## Mus musculus Gnl2 (Nucleolar GTP-binding protein 2)

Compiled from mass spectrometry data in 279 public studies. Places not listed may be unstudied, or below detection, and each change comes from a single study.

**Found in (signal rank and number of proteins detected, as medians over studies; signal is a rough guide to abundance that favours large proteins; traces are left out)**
E0771 cells [rank 610 of 6000 (1 study)]
activated CD4+ T cells [rank 580 of 4600 (2 studies, 500 to 660)]
N9 microglia [rank 760 of 6300 (1 study)]
MH22a cells [rank 770 of 6300 (1 study)]
induced regulatory T cells [rank 640 of 3800 (1 study)]
B16-F10 cells [rank 990 of 7400 (1 study)]
embryo head [rank 1000 of 7400 (1 study)]
NSC-34 cells [rank 970 of 6300 (1 study)]
spermatocytes [rank 1300 of 7000 (1 study)]
spermatogonia [rank 1200 of 5900 (2 studies, 1100 to 1200)]
activated B cells [rank 1400 of 7800 (2 studies, 1200 to 1600)]
head [rank 1200 of 5800 (1 study)]
embryo [rank 1200 of 5700 (1 study)]
anterior presomitic mesoderm [rank 1400 of 7500 (1 study)]
Neuro-2a cells [rank 1400 of 6900 (3 studies, 1100 to 1800)]
pancreatic cancer organoids [rank 1200 of 5100 (1 study)]
lymph node T cells [rank 1400 of 7000 (1 study)]
Pfa1 cells [rank 1100 of 4100 (1 study)]
posterior presomitic mesoderm [rank 1500 of 7400 (1 study)]
Th2 cells [rank 1500 of 7200 (2 studies, 760 to 2300)]
pluripotent stem cells [rank 1500 of 7000 (1 study)]
somites [rank 1600 of 7500 (1 study)]
lung tumor [rank 1200 of 4400 (1 study)]
KP-1 cells [rank 1200 of 3600 (1 study)]
blood progenitor cells [rank 1800 of 8300 (1 study)]
muscle satellite cells [rank 1000 of 2700 (1 study)]
BMA3.1A7 cells [rank 1500 of 5500 (1 study)]
MIN6 cells [rank 1900 of 8300 (1 study)]
gastruloids [rank 1500 of 5000 (1 study)]
Ba/F3 cells [rank 1500 of 4900 (3 studies, 1200 to 1900)]
B cells [rank 1700 of 6800 (2 studies, 1500 to 2000)]
T-cell blasts [rank 1400 of 4100 (1 study)]
retina [rank 1700 of 6700 (4 studies, 920 to 4000)]
colon epithelium (Mus musculus with Citrobacter rodentium) [rank 1700 of 6300 (1 study)]
embryonic stem cells [rank 1600 of 5000 (25 studies, middle half 1200 to 1800)]
CGR8 cells [rank 1700 of 6000 (1 study)]
LLC cells [rank 1700 of 5500 (1 study)]
immortalized macrophages [rank 1300 of 3400 (2 studies)]
J774A.1 cells [rank 1800 of 5900 (1 study)]
cytotoxic T cells [rank 1900 of 6600 (5 studies, 1600 to 2600)]
IMG microglial cells [rank 2100 of 7700 (2 studies, 1400 to 2900)]
retinal progenitor cells [rank 1700 of 4700 (1 study)]
hepatoma cells [rank 2300 of 8600 (1 study)]
spleen B cells [rank 2000 of 5900 (2 studies, 1700 to 2200)]
CD8+ T cells [rank 2100 of 6600 (13 studies, middle half 930 to 2200)]
preCFU-E bone marrow progenitors [rank 1700 of 4400 (1 study)]
MII oocytes [rank 1900 of 5200 (2 studies, 1100 to 2800)]
NIH-3T3 cells [rank 2000 of 5300 (6 studies, 1500 to 2600)]
ML-1 cells [rank 2300 of 7000 (1 study)]
T cells [rank 2100 of 6100 (3 studies, 1400 to 2400)]
RAW264.7 cells [rank 2000 of 5100 (4 studies, 1300 to 3000)]
stomach [rank 2400 of 7700 (1 study)]
pre-B cells [rank 1500 of 3100 (1 study)]
round spermatids [rank 2200 of 6100 (2 studies, 1800 to 2600)]
naive CD4+ T cells [rank 1800 of 4200 (2 studies, 1400 to 2200)]
thymus [rank 2500 of 7800 (3 studies, 2300 to 3200)]
blastocyst [rank 1900 of 4400 (3 studies, 1800 to 2300)]
naive CD8+ T cells [rank 2000 of 4700 (2 studies, 1800 to 2100)]
hematopoietic progenitor cells [rank 2300 of 6600 (1 study)]
KPK cells [rank 1700 of 3700 (1 study)]
fibroblasts [rank 2300 of 6400 (2 studies, 2000 to 2600)]
primary myoblasts [rank 2100 of 5000 (2 studies, 1500 to 2700)]
immortalized bone marrow-derived macrophages [rank 2000 of 4800 (4 studies, 1900 to 2400)]
MutuDC cells [rank 2400 of 6400 (1 study)]
BV-2 cells [rank 2300 of 6200 (3 studies, 920 to 3800)]
CLU177 cells [rank 1900 of 4100 (1 study)]
AML12 cells [rank 2300 of 5600 (2 studies, 2100 to 2400)]
MEF cells [rank 2200 of 5100 (1 study)]
embryonic fibroblasts [rank 2400 of 6400 (17 studies, middle half 1600 to 3000)]
spinal cord neural stem cells [rank 2300 of 5400 (1 study)]
LM3 cells [rank 2400 of 5800 (1 study)]
Pfa1 embryonic fibroblasts [rank 1600 of 2800 (1 study)]
kidney glomerulus [rank 2900 of 8800 (1 study)]
CD4+ T cells [rank 2600 of 7100 (6 studies, 1300 to 3500)]
kidney medullary cells [rank 2000 of 4200 (1 study)]
spinal cord stem cell cultures [rank 2200 of 4900 (1 study)]
cortical astrocytes [rank 2600 of 6500 (1 study)]
bone marrow neutrophils [rank 1900 of 3400 (1 study)]
Hoxb8 progenitor cells [rank 2300 of 4800 (1 study)]
microglia [rank 2800 of 7000 (3 studies, 1400 to 3700)]
Hepa 1-6 cells [rank 3000 of 7800 (1 study)]
colon epithelial cells [rank 2800 of 6800 (3 studies, 2200 to 4500)]
preMegE bone marrow progenitors [rank 2200 of 4200 (1 study)]
muscle stem cells [rank 2900 of 6900 (1 study)]
neural stem cells [rank 2700 of 6000 (2 studies, 2100 to 3300)]
lineage-negative bone marrow cells [rank 2200 of 4000 (1 study)]
spleen [rank 3100 of 7800 (8 studies, middle half 2800 to 3400)]
bone marrow-derived macrophages [rank 2800 of 6300 (5 studies, 2200 to 5500)]
cortical neurons [rank 2800 of 5500 (4 studies, 1700 to 3100)]
hepatocytes [rank 3300 of 7700 (2 studies, 2200 to 4400)]
natural killer cells [rank 2500 of 4600 (2 studies, 2500 to 2600)]
skeletal muscle [rank 2300 of 3700 (1 study)]
neuroblastoma tumor [rank 3400 of 8200 (2 studies, 3200 to 3600)]
AML cells [rank 2800 of 5600 (1 study)]
paw skin [rank 3200 of 6900 (2 studies, 2800 to 3500)]
activated splenocytes [rank 2700 of 5000 (1 study)]
bone marrow inflammatory monocytes [rank 3200 of 6700 (1 study)]
osteoclasts [rank 2300 of 3400 (1 study)]
Th17 cells [rank 3100 of 6000 (1 study)]
back skin [rank 2400 of 3600 (1 study)]
small cell lung cancer cells [rank 3100 of 5700 (1 study)]
bone marrow pro/pre-B cells [rank 2700 of 4200 (1 study)]
cancer-associated fibroblasts [rank 3100 of 5500 (1 study)]
mIMCD-3 cells [rank 3000 of 5100 (2 studies, 2600 to 3400)]
pancreatic epithelial cells [rank 3100 of 5400 (1 study)]
late 2-cell embryo [rank 3000 of 5200 (2 studies, 2600 to 3500)]
bone marrow [rank 3700 of 7600 (2 studies, 3000 to 4300)]
cortical neurons (Mus musculus with West Nile virus) [rank 3000 of 4800 (1 study)]
bone marrow monocytes [rank 2800 of 4200 (1 study)]
neural retina [rank 3400 of 6200 (2 studies, 2700 to 4100)]
Paneth cells [rank 3000 of 4600 (1 study)]
iKras PDAC cells [rank 3100 of 5100 (1 study)]
Paneth cells (Mus musculus with Salmonella enterica) [rank 3000 of 4600 (1 study)]
intestinal crypts [rank 2800 of 4100 (1 study)]
neocortex [rank 3200 of 5100 (1 study)]
lung adenocarcinoma cells [rank 3300 of 5500 (1 study)]
bEnd.3 cells [rank 3300 of 5600 (1 study)]
glomeruli [rank 4400 of 9700 (1 study)]
marginal zone B cells [rank 3100 of 4900 (1 study)]
splenic marginal zone B cells [rank 3200 of 4900 (1 study)]
gastric epithelial cells [rank 3000 of 4400 (1 study)]
intestinal organoids [rank 3300 of 5300 (2 studies, 2500 to 4100)]
liver [rank 3900 of 7200 (12 studies, middle half 3500 to 4700)]
tenocytes [rank 3700 of 6200 (1 study)]
dorsal root ganglion [rank 4400 of 8800 (2 studies, 3700 to 5100)]
C2C12 cells [rank 4000 of 7200 (1 study)]
mini-oocytes [rank 3700 of 6000 (1 study)]
B16 cells [rank 3600 of 5600 (1 study)]
spinal cord macrophages [rank 4400 of 8400 (1 study)]
forearm bone [rank 4000 of 6400 (1 study)]
kidney [rank 4600 of 8700 (2 studies, 3300 to 6000)]
peritoneal macrophages [rank 4100 of 6800 (1 study)]
ovary [rank 4200 of 6900 (2 studies, 2900 to 5400)]
lung [rank 5000 of 9100 (3 studies, 4400 to 6000)]
forebrain [rank 4600 of 7600 (1 study)]
hippocampal neurons [rank 4800 of 8000 (1 study)]
testis [rank 5100 of 8900 (2 studies, 3400 to 6900)]
hippocampus [rank 4500 of 6700 (1 study)]
gonadal white adipocytes [rank 4800 of 7600 (1 study)]
glomerulus [rank 4900 of 7400 (2 studies, 4200 to 5500)]
pancreas [rank 4900 of 7400 (2 studies, 4800 to 5100)]
primary neurons [rank 6000 of 9200 (1 study)]
brain [rank 6100 of 9400 (3 studies, 3400 to 6300)]

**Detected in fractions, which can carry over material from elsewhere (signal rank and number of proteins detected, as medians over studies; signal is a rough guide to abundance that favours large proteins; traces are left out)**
embryonic stem cells, nucleus [rank 380 of 4900 (2 studies, 290 to 460)]
pluripotent stem cells, chromatin [rank 410 of 5600 (1 study)]
embryonic stem cells, mitotic chromosomes [rank 400 of 3100 (1 study)]
pachytene/diplotene/diakinesis spermatocytes, chromatin [rank 360 of 2000 (1 study)]
early differentiated embryonic stem cells, chromatin [rank 550 of 4200 (1 study)]
embryonic stem cells, chromatin [rank 510 of 3500 (5 studies, 350 to 600)]
testis, 80S ribosomes [rank 360 of 1400 (1 study)]
epiblast stem cells, chromatin [rank 690 of 4000 (1 study)]
leptotene/zygotene spermatocytes, chromatin [rank 460 of 1700 (1 study)]
C2C12 cells, nucleus [rank 1600 of 5800 (1 study)]

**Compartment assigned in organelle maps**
nucleus, non-chromatin [E14TG2a cells]
nucleus [liver]

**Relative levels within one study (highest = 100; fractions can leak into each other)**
blastocyst 100, 8-cell embryo 56, morula 54, MII oocytes 43, down to late 2-cell embryo 24
microglia 100, BV-2 cells 52, cultured microglia 13
paw skin 100, dorsal root ganglion 35
fractions of neural stem cells: cytosol 100, whole 66, nucleus 37

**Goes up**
mouse oocytes and preimplantation embryos | 8-cell embryo vs 4-cell embryo | 2x (n=3)
primary B cells from mouse lymph nodes, activated in culture | LPS + IL-4 stimulation vs naive | 2.1x (n=3)
primary B cells from mouse lymph nodes | activated vs naive | 1.8x (n=3)
CD19+ B cells sorted from lymph nodes of adult C57BL/6 mice | LPS and IL-4 (24 h) vs naive | 2x (n=3)
blastocysts from C57BL/6J female x PWK/PhJ male mice, cultured in vitro from 8-cell embryos vs full-grown oocytes of C57BL/6J female mice | blastocyst vs full-grown oocyte | quantified only in Blastocyst (n=2)
primary CD4+ T cells from mice transduced with an empty vector | CD3/CD28 activation for 24 h vs non-stimulated, empty vector | 2x (n=4)
primary CD4+ T cells from mice transduced with an empty vector | CD3/CD28 activation for 48 h vs non-stimulated, empty vector | 2.1x (n=4)
activated CD8+ T cells from mice | NAE1 knockout vs wild type | 3.9x (n=4)
CD8+ T cells from wild-type mice | CD3/CD28 stimulation for 48 h vs not stimulated, Foxk1 knockout | 2.4x (n=4)
EpCAM+ colonic epithelial cells sorted from distal colon of C57BL/6 mice | wild-type C. rodentium-attached cells (6 dpi) vs uninfected | 1.7x (n=3)
EpCAM+ colonic epithelial cells sorted from distal colon of C57BL/6 mice | CRM12 C. rodentium-attached cells (6 dpi) vs uninfected | 1.8x (n=3)
mouse embryonic fibroblasts and early iPSC colonies during reprogramming with Yamanaka factors | CYLD-deficient vs wild-type, day 3 of reprogramming | 1.5x (n=3)
mouse embryonic fibroblasts and early iPSC colonies during reprogramming with Yamanaka factors | CYLD-deficient vs wild-type, day 4 of reprogramming | 2x (n=3)
mouse embryonic fibroblasts and early iPSC colonies during reprogramming with Yamanaka factors | day 3 vs day 0 of reprogramming, wild-type | 1.6x (n=3)
mouse embryonic fibroblasts and early iPSC colonies during reprogramming with Yamanaka factors | day 3 vs day 0 of reprogramming, CYLD-deficient | 2.1x (n=3)
mouse embryonic stem cells (E14TG2a) differentiated towards epiblast-like cells | 48 h of epiblast-like cell induction vs untreated | 1.7x (n=4)
mouse embryonic stem cells (E14TG2a) differentiated towards epiblast-like cells | 72 h of epiblast-like cell induction vs untreated | 1.8x (n=4)
mouse E14Tg2a embryonic stem cells | serum/LIF steady state vs 2iL ground state | 1.6x (n=3)
mouse E14Tg2a embryonic stem cells | 2iL to serum/LIF for 1 day vs 2iL | 1.7x (n=3)
mouse E14Tg2a embryonic stem cells | 2iL to serum/LIF for 7 days vs 2iL | 1.6x (n=3)
mouse embryonic stem cell-derived gastruloids | 48 h vs 0 h | 1.9x (n=3)
mouse embryonic stem cell-derived gastruloids | 72 h vs 0 h | 1.9x (n=3)
mouse embryonic stem cell-derived gastruloids | 96 h vs 0 h | 1.5x (n=3)
mouse Hepa1-6 hepatoma cells | 6-AN/Cys@ZIF-8 (24 h) vs untreated | 1.5x (n=4)
immortalized mouse macrophages with CRISPR MARCKS knockout | LPS (6 h) vs untreated, in MARCKS knockout cells | 1.6x (n=3)
immortalized mouse macrophages with CRISPR MARCKS knockout | LPS (24 h) vs untreated, in MARCKS knockout cells | 1.8x (n=3)
intestinal epithelial cells isolated from the colon of mice | wild-type Citrobacter rodentium infection vs uninfected | 2x (n=2)
naive CD4+ T cells purified from spleens of mice | 24 h activation with anti-CD3/CD28 vs resting, young mice | 17x (n=3)
mouse NIH/3T3 fibroblasts | cycloheximide vs control | 1.9x (n=4)
sciatic nerve of 4-week-old male mice | spared nerve injury vs sham surgery, 14 days after | quantified only in male 4w SNI d14 (n=6)
testes of adult mice | Mov10l1 conditional knockout vs littermate control | 2.8x (n=5)

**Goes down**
primary B cells from mouse lymph nodes, activated in culture | rapamycin vs no rapamycin, both with anti-IgM + anti-CD40 + IL-4 | 1.5x (n=3)
mouse Ba/F3 cells expressing FLT3-ITD with the insertion in the juxtamembrane domain | quizartinib (24 h) vs untreated | 1.5x (n=4)
single pre-implantation mouse embryos | mTOR inhibitor (5 days) vs normal E4.5 | 1.5x (n=4)
membrane fraction of bone marrow cells from INR leukemic mice co-cultured with bone marrow endothelial cells | Compound 27 Elovl1 inhibitor (7 days) vs vehicle | 4.1x (n=3)
brain of C57BL/6J mice | 4 weeks vs 1 week of age | 2.1x (n=9)
EpCAM+ colonic epithelial cells sorted from distal colon of C57BL/6 mice | C. rodentium-attached vs non-attached cells, wild-type infection at 6 dpi | 2.1x (n=3)
EpCAM+ colonic epithelial cells sorted from distal colon of C57BL/6 mice | C. rodentium-attached vs non-attached cells, CRM12 infection at 6 dpi | 1.6x (n=3)
cultured dorsal root ganglion explants of adult wild-type mice | oxaliplatin (50 uM, 48 h) vs vehicle | 1.6x (n=4)
chromatin purified by SPACE from 46C mouse embryonic stem cells | 2i + LIF medium vs serum + LIF medium | 2x (n=2)
mouse E14 embryonic stem cells | mTOR inhibitor (48 h) vs untreated | 1.6x (n=3)
mouse EPP2 pancreatic cancer cells with doxycycline-induced Cas9 | 50 nM rapamycin (40 h) vs DMSO in Ctu1 knockout cells | 1.7x (n=5)
mouse EPP2 pancreatic cancer cells with doxycycline-induced Cas9 | 50 nM rapamycin (40 h) vs DMSO in Elp3 knockout cells | 1.7x (n=5)
medium conditioned for 24 h by gonadal white adipose tissue adipocytes from high-fat-diet-fed mice | medium from Atg7 knockout adipocytes vs medium from wild type adipocytes, both on high-fat diet | 3x (n=4)
mini-gut organoids grown from mouse Lgr5+ intestinal stem cells in Matrigel | differentiated enterocyte-like state (Wnt inhibition with IWP-2) vs crypt-like state (Wnt stimulation with CHIR99021) | 5.3x (n=3)
mini-gut organoids grown in Matrigel from mouse Lgr5+ intestinal stem cells | differentiated (Wnt inhibition, IWP-2) vs crypt-like (Wnt stimulation, CHIR99021) | 5.3x (n=3)
quiescent primary lung fibroblasts from mice, grown to confluence in culture | 450 mOsm/l medium vs 350 mOsm/l control, both at 37 °C | 1.3x (n=2)
macrophages differentiated in culture from mouse Hoxb8 progenitors with M-CSF | poly(I:C) (10 µg/ml, 24 h) vs untrained | 1.8x (n=4)
cultured primary mouse mast cells | IL-4 vs untreated | 2.2x (n=4)
cultured primary mouse mast cells | IgE and IL-4 vs untreated | 2.3x (n=4)
mouse MH22a hepatoma cells | tirapazamine-resistant subline (kept in 5 µM tirapazamine) vs parental line | 1.3x (n=3)
sorted male germ cells from mouse testis | round spermatids vs late diplotene spermatocytes | 1.9x (n=3)
testis of six-week-old male C57 mice | NHWD870 (4 mg/kg, 3 weeks) vs untreated | 1.4x (n=3)

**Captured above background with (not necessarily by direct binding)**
affinity pull-downs from cultured mouse cells | FUS pull-down vs control pull-down | 7.3x (n=4)
anti-GFP pull-downs from nuclear extracts of mouse E14 embryonic stem cells | Mta2-GFP pull-down vs untagged control pull-down, both after Mbd3 deletion | 2.5x (n=3, technical repeats)
anti-FLAG pull-downs from formaldehyde-crosslinked doxycycline-inducible Dppa3-FLAG mouse embryonic stem cells | DPPA3-FLAG anti-FLAG pull-down vs control IgG | 4.8x (n=3)
anti-TET1 ChIP-MS pull-downs from mouse embryonic stem cells grown in serum plus LIF | TET1 pull-down from wild-type cells vs Tet1 knockout cells | 2.2x (n=3)
EU-RNA click-chemistry pull-downs from mouse embryonic stem cells | EU-labelled vs no-EU control, 0 h of NANOG degradation | 16x (n=3)
EU-RNA click-chemistry pull-downs from mouse embryonic stem cells | EU-labelled vs no-EU control, 2 h of NANOG degradation | 32x (n=3)
EU-RNA click-chemistry pull-downs from mouse embryonic stem cells | EU-labelled vs no-EU control, 6 h of NANOG degradation | 18x (n=3)
TRAP eluates from hearts of RiboTag mice | HA ribosome pull-down vs control without HA, after transverse aortic constriction | quantified only in TAC HA (n=4)
chromatin immunoprecipitates from formaldehyde-crosslinked liver of C57BL/6N mice | PROX1 pull-down vs IgG control | 5x (n=4)
RNA pull-downs from mouse Neuro-2a cells | let-7c pull-down vs beads alone | 2.1x (n=3)
streptavidin pull-downs with biotinylated RNA oligonucleotides from lysate of mouse NSC-34 cells | Biotin-pd7SK pull-down vs scrambled Biotin-scr control | 7.6x (n=3)
anti-FLAG pull-downs from nuclear extracts of mouse P19 cells expressing Trnp1 | FLAG-Trnp1 pull-down vs untagged Trnp1 control | 2x (n=3)

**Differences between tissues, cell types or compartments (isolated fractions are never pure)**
Mus musculus | brain capillary fraction vs whole brain lysate | 5x lower (n=4)
mouse neural stem cells | nucleus vs whole cell input | 1.8x lower (n=4)
mouse neural stem cells | nucleus vs cytosol | 2.7x lower (n=4)
Mus musculus | pDC vs cDC1 | 1.7x lower (n=4)
Mus musculus | pDC vs cDC2 | 1.8x lower (n=4)
Mus musculus | preCFU-E vs preMegE, both wild type | 1.6x higher (n=3)
Mus musculus | outer nuclear layer vs photoreceptor segments, in control mice | 2.2x higher (n=6)
Mus musculus T-cell blasts | TIS vs parental cell lysate | 3.3x lower (n=3)
Mus musculus T-cell blasts | exosomes vs parental cell lysate | 1.8x lower (n=3)

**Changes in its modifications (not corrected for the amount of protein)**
S504 phosphorylation (Q99LH1): mouse Ba/F3 pro-B cells expressing JAK2 | JAK2 V617F vs wild-type JAK2, both untreated | 2x lower (n=4)
S504 phosphorylation (Q99LH1): quiescent primary lung fibroblasts from mice, grown to confluence in culture | 450 mOsm/l medium vs 350 mOsm/l control, both at 37 °C | 1.9x lower (n=2)
S647 phosphorylation (Q99LH1): mouse embryonic stem cells (E14TG2a) differentiated towards epiblast-like cells | 72 h of epiblast-like cell induction vs untreated | 3.2x higher (n=4)
S647 phosphorylation (Q99LH1): Erk1-knockout, Erk2-null mouse embryonic stem cells expressing analogue-sensitive Erk2 Q103A and inducible cRAF-ErT2 | 4OHT induction of cRAF-ErT2 (2 h) vs non-induced, both with DMSO | 1.9x lower (n=3)
S647 phosphorylation (UID32681): mouse IB10 embryonic stem cells | 1 Gy X-rays vs unirradiated, 4 h after irradiation | 1.5x higher (n=6)
S91 phosphorylation (Q99LH1): cultured hippocampal neurons from mouse embryos (DIV21) | high KCl (56 mM, 5 min) vs low KCl (5.6 mM, 5 min) | 2.3x higher (n=4)